Title: Guanine nucleotide-binding protein subunit gamma (Gng12), Cricetulus griseus

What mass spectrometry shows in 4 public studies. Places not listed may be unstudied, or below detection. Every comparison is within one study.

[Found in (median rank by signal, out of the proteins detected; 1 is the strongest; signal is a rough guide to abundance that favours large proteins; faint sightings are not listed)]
- CHO-K1GS cells [rank 1500 of 4700 (1 study)]
- CHO-K1 cells [rank 1700 of 4400 (3 studies, 990 to 1900)]

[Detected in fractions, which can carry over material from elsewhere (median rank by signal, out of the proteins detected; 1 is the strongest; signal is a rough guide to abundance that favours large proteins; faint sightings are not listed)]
- CHO-K1 cells, microvesicles [rank 78 of 300 (1 study)]

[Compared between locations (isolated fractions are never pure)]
- Cricetulus griseus CHO-K1 cells; small extracellular vesicles vs microvesicles, late death phase: quantified only in MV late death (n=2)